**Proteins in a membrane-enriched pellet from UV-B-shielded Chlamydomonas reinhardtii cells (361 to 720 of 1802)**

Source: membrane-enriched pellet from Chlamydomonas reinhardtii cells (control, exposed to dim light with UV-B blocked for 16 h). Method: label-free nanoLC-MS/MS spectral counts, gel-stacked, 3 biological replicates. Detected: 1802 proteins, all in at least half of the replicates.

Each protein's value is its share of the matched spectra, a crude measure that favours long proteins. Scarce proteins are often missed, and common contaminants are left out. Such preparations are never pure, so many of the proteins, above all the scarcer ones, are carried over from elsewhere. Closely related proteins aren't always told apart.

- CHLRE_17g726750v5, Phospho-2-dehydro-3-deoxyheptonate aldolase	0.071%
- CHLRE_09g396400v5, Bi-ubiquitin	0.071%
- CHLRE_16g650600v5, Tyrosine-protein kinase ephrin type A/B receptor-like domain-containing protein	0.071%
- CHLRE_13g567850v5, H/ACA ribonucleoprotein complex subunit	0.071%
- CHLRE_12g533050v5, CP-type G domain-containing protein	0.071%
- CHLRE_04g214500v5, Isocitrate dehydrogenase	0.071%
- CHLRE_01g039250v5, Small ribosomal subunit protein uS5	0.071%
- COX90, Cytochrome c oxidase subunit	0.071%
- CHLRE_12g528750v5, Uncharacterized protein	0.071%
- CHLRE_07g357850v5, Large ribosomal subunit protein eL22	0.071%
- CHLRE_12g508150v5, Chromatin-remodelling complex ATPase ISWI2	0.07%
- CHLRE_03g179860v5, SAM-dependent MTase RsmB/NOP-type domain-containing protein	0.07%
- CHLRE_01g021600v5, RNA helicase	0.07%
- CHLRE_02g093650v5, Uncharacterized protein	0.07%
- CHLRE_16g680700v5, Uncharacterized protein	0.07%
- RPS18, Small ribosomal subunit protein uS13	0.07%
- CHLRE_03g164000v5, Uncharacterized protein	0.07%
- CHLRE_17g741450v5, Uncharacterized protein	0.07%
- CHLRE_14g615950v5, Elongation factor EF-3	0.07%
- CHLRE_10g417700v5, Uncharacterized protein	0.07%
- CHLRE_06g263300v5, Peroxisomal biogenesis factor 11	0.07%
- CHLRE_09g390763v5, Uncharacterized protein	0.07%
- Ppc2, Phosphoenolpyruvate carboxylase 2	0.07%
- CHLRE_06g278225v5, Uncharacterized protein	0.069%
- CHLRE_02g142206v5, Uncharacterized protein	0.069%
- CHLRE_13g587050v5, Eukaryotic release factor 1	0.069%
- CHLRE_09g396438v5, Uncharacterized protein	0.069%
- CHLRE_16g665250v5, Thylakoid membrane protein	0.069%
- CHLRE_09g394102v5, Guanylate kinase 1	0.069%
- CHLRE_07g331900v5, Small ribosomal subunit protein uS15 N-terminal domain-containing protein	0.069%
- CHLRE_08g359750v5, Uncharacterized protein	0.068%
- CHLRE_08g358540v5, YdbS-like PH domain-containing protein	0.067%
- CHLRE_02g075700v5, Ribosomal protein L19	0.067%
- CHLRE_02g092400v5, NTF2 domain-containing protein	0.067%
- CHLRE_03g156750v5, T-complex protein 1 subunit epsilon	0.067%
- CHLRE_19g750547v5, NADH:ubiquinone reductase (non-electrogenic)	0.067%
- CHLRE_06g259100v5, Uncharacterized protein	0.067%
- TOC34, Translocase of chloroplast 34 homolog, chloroplastic	0.066%
- CHLRE_10g433600v5, methylenetetrahydrofolate reductase (NADH)	0.066%
- CHLRE_12g544150v5, Peptidyl-prolyl cis-trans isomerase	0.066%
- CHLRE_05g243800v5, Uncharacterized protein	0.066%
- ATPD, ATP synthase delta chain, chloroplastic	0.066%
- CHLRE_02g101350v5, Ribosomal protein	0.066%
- CHLRE_05g233305v5, Uncharacterized protein	0.066%
- CHLRE_01g015000v5, acetylglutamate kinase	0.065%
- CHLRE_05g242350v5, P-type Ca(2+) transporter	0.065%
- CHLRE_12g508750v5, Chlorophyll a-b binding protein, chloroplastic	0.065%
- CHLRE_03g168450v5, CCT-theta	0.064%
- petB, Cytochrome b6	0.064%
- CHLRE_11g467547v5, glutamate--tRNA ligase	0.064%
- CHLRE_11g467400v5, Uncharacterized protein	0.064%
- YPTC6, Ras-related protein YPTC6	0.064%
- CHLRE_12g534800v5, Glycine cleavage system P protein	0.064%
- CHLRE_14g621650v5, Malonyl-CoA:ACP transacylase (MAT) domain-containing protein	0.064%
- CHLRE_07g319300v5, Uncharacterized protein	0.064%
- CHLRE_07g352800v5, tRNA ligase phosphodiesterase domain-containing protein	0.064%
- CHLRE_12g498900v5, 40S ribosomal protein S7	0.064%
- CHLRE_12g549750v5, non-specific serine/threonine protein kinase	0.064%
- ATPF2, ATP synthase subunit b', chloroplastic	0.063%
- RB38, 38 kDa RNA-binding protein	0.063%
- CHLRE_12g495650v5, Guanine nucleotide-binding protein subunit beta-like protein	0.063%
- CHLRE_12g508050v5, ARID domain-containing protein	0.063%
- CHLRE_15g639150v5, Mitochondrial proton/calcium exchanger protein	0.063%
- CHLRE_09g394350v5, Uncharacterized protein	0.063%
- CHLRE_02g142146v5, NmrA-like domain-containing protein	0.063%
- GBP1, Gbp1p	0.063%
- CHLRE_16g676314v5, Eukaryotic translation initiation factor 3 subunit H	0.063%
- CHLRE_11g467723v5, 3-oxoacyl-[acyl-carrier-protein] synthase	0.063%
- CHLRE_11g478800v5, Uncharacterized protein	0.063%
- CHLRE_14g632775v5, PCI domain-containing protein	0.062%
- CHLRE_06g300700v5, NAD(P)-binding domain-containing protein	0.062%
- CHLRE_09g416750v5, CCT-beta	0.062%
- CHLRE_07g331550v5, Phosphoserine aminotransferase	0.062%
- CHLRE_16g660150v5, Small ribosomal subunit protein uS10 domain-containing protein	0.062%
- CHLRE_12g490350v5, 4-hydroxy-3-methylbut-2-en-1-yl diphosphate synthase (ferredoxin), chloroplastic	0.062%
- CHLRE_01g040000v5, Uncharacterized protein	0.062%
- CHLRE_17g727950v5, 26S proteasome non-ATPase regulatory subunit 1 homolog	0.062%
- PSAG, Photosystem I reaction center subunit V, chloroplastic	0.062%
- EZY22, NAD-dependent epimerase/dehydratase	0.062%
- CHLRE_17g721300v5, Uncharacterized protein	0.062%
- CHLRE_01g002300v5, Peptidyl-prolyl cis-trans isomerase	0.062%
- CHLRE_08g372950v5, 4-hydroxy-3-methylbut-2-enyl diphosphate reductase	0.062%
- CHLRE_17g723650v5, acetyl-CoA C-acyltransferase	0.061%
- CHLRE_06g295400v5, Mitochondrial carrier protein	0.061%
- CHLRE_05g232150v5, Glutamate dehydrogenase	0.061%
- CHLRE_16g675650v5, methylmalonate-semialdehyde dehydrogenase (CoA acylating)	0.061%
- CHLRE_09g386758v5, Acetolactate synthase	0.061%
- CHLRE_09g405050v5, Uncharacterized protein	0.061%
- CHLRE_01g055408v5, acetate--CoA ligase	0.061%
- CHLRE_17g719900v5, CBM20 domain-containing protein	0.06%
- CHLRE_05g242300v5, Eukaryotic translation initiation factor 3 subunit 7	0.06%
- thioredoxin peroxidase, Peroxiredoxin	0.06%
- CHLRE_01g016514v5, Dihydrolipoyl dehydrogenase	0.06%
- CHLRE_03g192850v5, RNA cytidine acetyltransferase	0.059%
- CHLRE_12g499800v5, Uncharacterized protein	0.059%
- CHLRE_08g372800v5, Splicing factor 3B subunit 3	0.059%
- CHLRE_01g019250v5, NAD-dependent epimerase/dehydratase domain-containing protein	0.059%
- CHLRE_15g635067v5, PBP domain-containing protein	0.059%
- CHLRE_06g293150v5, Phosphoglycerate mutase	0.059%
- CHLRE_09g386735v5, Acetyltransferase component of pyruvate dehydrogenase complex	0.059%
- CHLRE_16g654500v5, Eukaryotic translation initiation factor 3 subunit F	0.059%
- CHLRE_06g294950v5, Uncharacterized protein	0.059%
- CHLRE_05g233900v5, Plant heme peroxidase family profile domain-containing protein	0.059%
- CHLRE_10g459250v5, Uncharacterized protein	0.059%
- CHLRE_03g199900v5, eIF-4F 25 kDa subunit	0.059%
- CHLRE_08g382500v5, 40S ribosomal protein S25	0.058%
- CHLRE_07g352350v5, AAA+ ATPase domain-containing protein	0.058%
- CHLRE_01g029750v5, adenylate kinase	0.058%
- CHLRE_06g262700v5, Cytochrome b-c1 complex subunit 7	0.058%
- CHLRE_12g531900v5, Flavodoxin-like domain-containing protein	0.058%
- CHLRE_10g439850v5, Transmembrane 9 superfamily member	0.058%
- CHLRE_02g094450v5, Pherophorin domain-containing protein	0.058%
- CHLRE_12g493950v5, Uncharacterized protein	0.058%
- CHLRE_11g479250v5, Uncharacterized protein	0.057%
- CHLRE_05g234639v5, T-complex protein 1 subunit delta	0.057%
- CHLRE_02g091100v5, Ribosomal protein L15	0.057%
- CHLRE_12g532100v5, Uncharacterized protein	0.057%
- CHLRE_04g211800v5, Uncharacterized protein	0.057%
- CHLRE_06g280950v5, Pyruvate kinase	0.057%
- CHLRE_12g529651v5, 60S ribosomal protein L7a	0.057%
- CHLRE_07g328200v5, PsbP C-terminal domain-containing protein	0.057%
- CHLRE_06g275650v5, Uncharacterized protein	0.057%
- CHLRE_13g562450v5, Importin N-terminal domain-containing protein	0.057%
- CHLRE_03g181200v5, methylcrotonoyl-CoA carboxylase	0.056%
- CHLRE_10g456200v5, 40S ribosomal protein S24	0.056%
- CAH3, Carbonic anhydrase	0.056%
- CHLRE_03g180800v5, Histone deacetylase interacting domain-containing protein	0.056%
- CHLRE_05g247851v5, Granulins domain-containing protein	0.056%
- CHLRE_10g444700v5, 1,4-alpha-glucan branching enzyme	0.056%
- CHLRE_07g314150v5, Zeta-carotene desaturase	0.056%
- risp, Cytochrome b-c1 complex subunit Rieske, mitochondrial	0.056%
- CHLRE_17g734200v5, Aminotransferase class I/classII large domain-containing protein	0.056%
- CHLRE_16g677026v5, Pyruvate dehydrogenase E1 component subunit beta	0.056%
- PNP, polyribonucleotide nucleotidyltransferase	0.056%
- CHLRE_12g552200v5, Alpha-1,4 glucan phosphorylase	0.056%
- DHC1B, Cytoplasmic dynein 2 heavy chain 1	0.056%
- psbF, Cytochrome b559 subunit beta	0.056%
- CHLRE_07g338451v5, Fructose-1,6-bisphosphatase	0.056%
- CHLRE_07g344050v5, U3 small nucleolar RNA-associated protein 13 C-terminal domain-containing protein	0.055%
- CHLRE_11g467578v5, Ribosomal eL28/Mak16 domain-containing protein	0.055%
- CHLRE_06g306850v5, RNA helicase	0.055%
- CHLRE_03g190500v5, Glucosidase II subunit alpha	0.055%
- CHLRE_16g653350v5, UDP-3-O-acyl-N-acetylglucosamine deacetylase	0.054%
- CHLRE_10g456050v5, NAD(P)H dehydrogenase (quinone)	0.054%
- CHLRE_09g388726v5, Crossover junction endonuclease MUS81-like HHH domain-containing protein	0.054%
- CHLRE_13g562850v5, Uncharacterized protein	0.054%
- psaN, Photosystem I reaction center subunit N, chloroplastic	0.054%
- CHLRE_06g262850v5, Uncharacterized protein	0.054%
- CHLRE_12g529950v5, MI domain-containing protein	0.054%
- CHLRE_12g522450v5, Uncharacterized protein	0.054%
- CrCDPK1, Calcium-dependent protein kinase	0.054%
- CHLRE_16g670300v5, Suppressor of forked domain-containing protein	0.053%
- CHLRE_16g651550v5, Uncharacterized protein	0.053%
- CHLRE_12g500150v5, Aldehyde dehydrogenase domain-containing protein	0.053%
- CHLRE_16g661900v5, ATP-dependent RNA helicase	0.053%
- CHLRE_02g078100v5, Eukaryotic translation initiation factor 5B	0.053%
- CHLRE_16g693600v5, Hydroxyproline-rich cell wall protein	0.053%
- Ppx1, Protoporphyrinogen oxidase	0.053%
- CHLRE_03g204650v5, Mitochondrial NADH:ubiquinone oxidoreductase 13 kDa subunit	0.053%
- CHLRE_03g175400v5, Glucose-6-phosphate isomerase	0.053%
- CHLRE_07g321400v5, Uncharacterized protein	0.053%
- CHLRE_12g488850v5, Clathrin adaptor alpha/beta/gamma-adaptin appendage Ig-like subdomain domain-containing protein	0.053%
- CHLRE_09g388850v5, Calcium-transporting ATPase	0.053%
- CHLRE_17g732300v5, Galactokinase	0.052%
- CHLRE_12g556250v5, Uncharacterized protein	0.052%
- YPTC1, GTP-binding protein YPTC1	0.052%
- CHLRE_02g097650v5, Uncharacterized protein	0.052%
- CHLRE_12g537100v5, valine--tRNA ligase	0.052%
- CHLRE_09g396650v5, Phosphate acetyltransferase	0.052%
- CHLRE_10g461250v5, Vesicle-fusing ATPase	0.052%
- CHLRE_01g044600v5, SMP-LTD domain-containing protein	0.052%
- CHLRE_10g434450v5, Putative NADH:ubiquinone oxidoreductase 39 kDa subunit	0.052%
- CHLRE_13g588100v5, Peptidyl-prolyl cis-trans isomerase	0.051%
- CHLRE_16g666050v5, Saccharopine dehydrogenase NADP binding domain-containing protein	0.051%
- CHLRE_12g497350v5, Uncharacterized protein	0.051%
- CHLRE_12g492300v5, NADH:ubiquinone oxidoreductase subunit 10	0.051%
- cnapl, Chloroplast nucleosome assembly protein-like	0.051%
- CHLRE_08g358562v5, 20 kDa chaperonin, chloroplastic	0.051%
- Sbp, Chloroplast sulfate-binding protein	0.051%
- CHLRE_03g193850v5, Succinate--CoA ligase	0.051%
- CHLRE_01g020950v5, Ribosome biogenesis regulatory protein	0.051%
- CHLRE_01g027000v5, Uncharacterized protein	0.051%
- ALB3.2, Inner membrane ALBINO3-like protein 2, chloroplastic	0.05%
- CHLRE_19g751197v5, Uncharacterized protein	0.05%
- STL1, Protein kinase	0.05%
- CHLRE_02g087950v5, methionine--tRNA ligase	0.05%
- GLB1, Nitrogen regulatory protein PII	0.05%
- CHLRE_11g481000v5, Protein kinase domain-containing protein	0.05%
- CHLRE_11g481126v5, FAD-binding FR-type domain-containing protein	0.05%
- CHLRE_06g278098v5, Uncharacterized protein	0.05%
- A0A2K3CPR8, Uncharacterized protein	0.05%
- CHLRE_08g378000v5, DFDF domain-containing protein	0.05%
- CHLRE_01g062172v5, Histone H2B	0.05%
- CHLRE_10g423650v5, Large ribosomal subunit protein uL11c	0.05%
- PSBR, Photosystem II protein PSBR, chloroplastic	0.05%
- CHLRE_05g238687v5, Pherophorin domain-containing protein	0.05%
- CHLRE_10g466250v5, Small-subunit processome Utp21 domain-containing protein	0.049%
- CHLRE_05g232750v5, non-specific serine/threonine protein kinase	0.049%
- CHLRE_01g030200v5, PPM-type phosphatase domain-containing protein	0.049%
- CHLRE_03g199647v5, RNA helicase	0.049%
- CHLRE_13g562150v5, Obg-like ATPase 1	0.049%
- CHLRE_12g514500v5, Small ribosomal subunit protein uS17 N-terminal domain-containing protein	0.049%
- LHCA3, Chlorophyll a-b binding protein, chloroplastic	0.049%
- CHLRE_12g538500v5, Small-subunit processome Utp12 domain-containing protein	0.049%
- CHLRE_16g672750v5, K Homology domain-containing protein	0.049%
- CHLRE_17g701500v5, DnaJ-like protein	0.049%
- CHLRE_16g673001v5, Lipid desaturase domain-containing protein	0.049%
- CHLRE_03g158750v5, RNA helicase	0.049%
- CHLRE_03g171100v5, Uncharacterized protein	0.049%
- CHLRE_06g278169v5, Uncharacterized protein	0.048%
- CHLRE_12g539100v5, RNA helicase	0.048%
- CHLRE_08g380201v5, Uncharacterized protein	0.048%
- CHLRE_03g208050v5, 3-hydroxyacyl-[acyl-carrier-protein] dehydratase	0.048%
- CHLRE_17g717900v5, Pherophorin domain-containing protein	0.048%
- CHLRE_03g197350v5, Uncharacterized protein	0.048%
- CHLRE_06g294750v5, Uncharacterized protein	0.048%
- CHLRE_09g401886v5, Cytochrome c peroxidase, mitochondrial	0.048%
- CHLRE_12g503300v5, phosphoribosylaminoimidazole carboxylase	0.047%
- TRXH, Thioredoxin H-type	0.047%
- CHLRE_06g308500v5, Carbamoyl phosphate synthase arginine-specific small chain	0.047%
- Lhl1, Lhc-like protein Lhl1	0.047%
- CHLRE_16g689647v5, Argonaute-like protein	0.047%
- CHLRE_01g026550v5, T-complex protein 1 subunit eta	0.047%
- CHLRE_02g142800v5, Uncharacterized protein	0.047%
- CHLRE_12g494100v5, Uncharacterized protein	0.047%
- rpoB2, DNA-directed RNA polymerase subunit beta C-terminal section	0.046%
- CHLRE_12g500950v5, ATP-dependent Clp protease proteolytic subunit	0.046%
- CHLRE_02g091700v5, RIB72 protein	0.046%
- CHLRE_10g451950v5, Aminotransferase class I/classII large domain-containing protein	0.046%
- CHLRE_16g663450v5, Uncharacterized protein	0.046%
- CHLRE_11g478156v5, Beta-adaptin appendage C-terminal subdomain domain-containing protein	0.046%
- CHLRE_03g196900v5, Uncharacterized protein	0.046%
- CHLRE_07g325400v5, 3-isopropylmalate dehydrogenase	0.046%
- CHLRE_17g734900v5, Carboxypeptidase	0.046%
- CHLRE_03g146527v5, glutamate-5-semialdehyde dehydrogenase	0.046%
- CHLRE_13g576400v5, Uncharacterized protein	0.046%
- CHLRE_07g332300v5, Uncharacterized protein	0.046%
- CHLRE_07g328150v5, protein disulfide-isomerase	0.046%
- CHLRE_14g617826v5, Mitochondrial NADH:ubiquinone oxidoreductase 23 kDa subunit	0.046%
- CHLRE_14g621450v5, Large ribosomal subunit protein uL18 C-terminal eukaryotes domain-containing protein	0.046%
- CHLRE_03g206600v5, dihydroxy-acid dehydratase	0.046%
- CHLRE_02g099850v5, Pyruvate dehydrogenase E1 component subunit alpha	0.045%
- CHLRE_17g699000v5, Phosphate acetyltransferase	0.045%
- CHLRE_06g264300v5, 30S ribosomal protein S15	0.045%
- CHLRE_16g692901v5, CobW C-terminal domain-containing protein	0.045%
- CHLRE_17g743897v5, thioredoxin-dependent peroxiredoxin	0.045%
- CHLRE_16g681850v5, Uridine kinase	0.045%
- CHLRE_17g710150v5, AAA+ ATPase domain-containing protein	0.045%
- rpl5, Large ribosomal subunit protein uL5c	0.045%
- CHLRE_10g450400v5, NADH:ubiquinone oxidoreductase 24 kD subunit	0.045%
- YPTC5, GTP-binding protein YPTC5	0.045%
- CHLRE_02g089100v5, Coatomer subunit delta	0.045%
- dxs, 1-deoxy-D-xylulose-5-phosphate synthase	0.045%
- CHLRE_17g701650v5, 60S ribosomal protein L27	0.045%
- CHLRE_12g509050v5, PsbP C-terminal domain-containing protein	0.045%
- CHLRE_02g079550v5, Dynamin-related GTPase	0.045%
- CHLRE_03g177200v5, RRM domain-containing protein	0.045%
- FOX1, Ferroxidase-like protein	0.045%
- CHLRE_02g077800v5, Flagellar associated protein	0.044%
- CHLRE_17g715300v5, Polycystin cation channel PKD1/PKD2 domain-containing protein	0.044%
- CHLRE_08g370601v5, Uncharacterized protein	0.044%
- CHLRE_13g592450v5, Coatomer subunit epsilon	0.044%
- CHLRE_13g562550v5, NADPH:adrenodoxin oxidoreductase, mitochondrial	0.044%
- CHLRE_13g578100v5, Uncharacterized protein	0.044%
- CHLRE_06g278221v5, Uncharacterized protein	0.044%
- CHLRE_02g093450v5, fructose-bisphosphate aldolase	0.044%
- CHLRE_02g142352v5, Aminoacyl-transfer RNA synthetases class-II family profile domain-containing protein	0.044%
- CHLRE_09g402300v5, Uncharacterized protein	0.044%
- CHLRE_01g061077v5, Uncharacterized protein	0.044%
- CHLRE_12g517150v5, Uncharacterized protein	0.043%
- CHLRE_13g567700v5, Histone H2A	0.043%
- CHLRE_05g242000v5, Mg-protoporphyrin IX chelatase	0.043%
- CHLRE_12g542350v5, UspA domain-containing protein	0.043%
- CHLRE_14g614100v5, Dolichyl-diphosphooligosaccharide--protein glycosyltransferase 48 kDa subunit	0.043%
- CHLRE_02g082250v5, Homoserine kinase	0.043%
- CHLRE_16g679550v5, Serpin domain-containing protein	0.043%
- CHLRE_08g382800v5, Uncharacterized protein	0.043%
- CHLRE_02g141400v5, phosphoenolpyruvate carboxykinase (ATP)	0.043%
- CHLRE_09g411200v5, Uncharacterized protein	0.043%
- CHLRE_12g553250v5, Phosphofructokinase domain-containing protein	0.043%
- CHLRE_16g651923v5, prolycopene isomerase	0.042%
- CHLRE_14g612450v5, Large ribosomal subunit protein uL15/eL18 domain-containing protein	0.042%
- CHLRE_10g465550v5, Clp R domain-containing protein	0.042%
- EIF5Bbp, eIF5Bbm	0.042%
- rps7, Small ribosomal subunit protein uS7c	0.042%
- CHLRE_17g737250v5, Elongation factor Tu, chloroplastic	0.042%
- CHLRE_02g085950v5, Uncharacterized protein	0.042%
- CHLRE_01g042550v5, ER membrane protein complex subunit 1	0.042%
- CHLRE_13g578650v5, NAD(P)-binding domain-containing protein	0.042%
- CL-PK2, cGMP-dependent protein kinase	0.042%
- CHLRE_09g393765v5, LysM domain-containing protein	0.042%
- CHLRE_11g468350v5, FAD-binding domain-containing protein	0.042%
- CHLRE_06g278188v5, NADH dehydrogenase [ubiquinone] 1 beta subcomplex subunit 7	0.042%
- CDJ1, Chloroplast DnaJ-like protein 1	0.042%
- CHLRE_07g326950v5, tRNA-binding domain-containing protein	0.042%
- Ppc1, Phosphoenolpyruvate carboxylase 1	0.041%
- CHLRE_06g293950v5, Serine hydroxymethyltransferase	0.041%
- CHLRE_02g143000v5, Glycerol-3-phosphate acyltransferase, chloroplastic	0.041%
- CHLRE_03g146167v5, Uncharacterized protein	0.041%
- rpoA, DNA-directed RNA polymerase subunit alpha	0.041%
- CHLRE_11g468359v5, Pherophorin domain-containing protein	0.041%
- CHLRE_09g411100v5, Plectin/eS10 N-terminal domain-containing protein	0.041%
- CHLRE_02g097900v5, Aspartate aminotransferase	0.041%
- CHLRE_08g360900v5, Uncharacterized protein	0.041%
- CHLRE_15g635600v5, NAC-A/B domain-containing protein	0.041%
- CHLRE_01g031100v5, PDZ domain-containing protein	0.041%
- CHLRE_10g457700v5, Protein kinase domain-containing protein	0.041%
- CHLRE_10g444800v5, Uncharacterized protein	0.041%
- CHLRE_17g715250v5, Biotin carboxyl carrier protein of acetyl-CoA carboxylase	0.041%
- CHLRE_06g285401v5, Uncharacterized protein	0.04%
- ppa2, Soluble inorganic pyrophosphatase 2	0.04%
- CHLRE_09g416050v5, argininosuccinate synthase	0.04%
- CHLRE_08g375200v5, EF-hand domain-containing protein	0.04%
- rps8, Small ribosomal subunit protein uS8c	0.039%
- CHLRE_05g238650v5, Pherophorin domain-containing protein	0.039%
- CHLRE_02g084000v5, Uncharacterized protein	0.039%
- CHLRE_06g256250v5, Maintenance of Photosystem II under High light 2 C-terminal domain-containing protein	0.039%
- CHLRE_14g624201v5, Thioredoxin domain-containing protein	0.039%
- CHLRE_05g247450v5, Rhodanese domain-containing protein	0.039%
- CHLRE_10g436550v5, Uncharacterized protein	0.039%
- PETE, Plastocyanin, chloroplastic	0.039%
- CHLRE_03g198950v5, PsbP C-terminal domain-containing protein	0.039%
- CHLRE_02g095122v5, peptidylprolyl isomerase	0.039%
- CHLRE_01g004450v5, Uncharacterized protein	0.039%
- CHLRE_09g402500v5, V-type proton ATPase subunit a	0.039%
- petD, Cytochrome b6-f complex subunit 4	0.039%
- CHLRE_12g484700v5, Uncharacterized protein	0.038%
- CHLRE_12g558600v5, Uncharacterized protein	0.038%
- CHLRE_16g691800v5, Flavodoxin-like domain-containing protein	0.038%
- CHLRE_17g727300v5, NADH:flavin oxidoreductase/NADH oxidase N-terminal domain-containing protein	0.038%
- CHLRE_03g146187v5, Probable N-acetyl-gamma-glutamyl-phosphate reductase, chloroplastic	0.038%
- CHLRE_03g169400v5, UDP-glucuronate decarboxylase	0.038%
- CHLRE_03g145727v5, tyrosine--tRNA ligase	0.038%
- STT7, Serine/threonine-protein kinase stt7, chloroplastic	0.038%
- CHLRE_12g495951v5, Peptidyl-prolyl cis-trans isomerase	0.038%
- CHLRE_16g659850v5, Uncharacterized protein	0.038%
- CHLRE_11g479500v5, Large ribosomal subunit protein uL4c	0.038%
- CHLRE_08g378050v5, Mitochondrial NADH:ubiquinone oxidoreductase 16 kDa subunit	0.038%
- CHLRE_09g401515v5, FAD-binding FR-type domain-containing protein	0.038%
- CHLRE_02g143050v5, Uncharacterized protein	0.038%
- rps9, Small ribosomal subunit protein uS9c	0.038%
- CHLRE_13g581650v5, Uncharacterized protein	0.037%
- CHLRE_09g393543v5, Uncharacterized protein	0.037%
- A0A1Q2XCW7, Succinate dehydrogenase [ubiquinone] cytochrome b small subunit	0.037%
- CHLRE_09g406600v5, Uncharacterized protein	0.037%
- CHLRE_01g047800v5, Uncharacterized protein	0.037%
- CHLRE_09g410600v5, protein-serine/threonine phosphatase	0.037%
- CHLRE_06g250250v5, V-type proton ATPase subunit C	0.037%
- CHLRE_10g434200v5, Uncharacterized protein	0.037%
- CHLRE_02g073650v5, Pre-mRNA-processing factor 19	0.037%
- CHLRE_02g097550v5, Transcriptional regulatory protein	0.037%
- CHLRE_17g715350v5, Arf-GAP domain-containing protein	0.037%
- CHLRE_07g342350v5, Phosphodiesterase	0.037%
- CHLRE_01g026600v5, Uncharacterized protein	0.037%
- CHLRE_02g075900v5, Uncharacterized protein	0.037%
- CHLRE_10g453450v5, Small nuclear ribonucleoprotein Sm D2	0.037%
- CHLRE_03g177350v5, Uncharacterized protein	0.037%
- DRG1p, DRG1m	0.037%
- CHLRE_01g034400v5, 6-phosphogluconolactonase	0.037%
- CHLRE_17g717950v5, Pherophorin domain-containing protein	0.037%